## BolA-like protein DDB_G0274169 (CG13621) in Drosophila melanogaster

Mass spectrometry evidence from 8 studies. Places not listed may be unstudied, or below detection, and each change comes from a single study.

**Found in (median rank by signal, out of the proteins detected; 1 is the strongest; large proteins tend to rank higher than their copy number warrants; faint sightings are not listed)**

  prepupa: #930 of 6900 (1 study)
  flight muscle: #550 of 2200 (1 study)
  head: #1500 of 5100 (2 studies, 1100 to 1900)
  whole body: #1400 of 4300 (2 studies, 1300 to 1500)
  testis: #1600 of 5700 (1 study)
  larva: #1800 of 5100 (2 studies, 630 to 2900)

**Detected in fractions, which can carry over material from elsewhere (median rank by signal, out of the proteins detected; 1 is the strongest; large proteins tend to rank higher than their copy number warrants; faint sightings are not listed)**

  L2-4 cells, membranes: #980 of 3900 (1 study)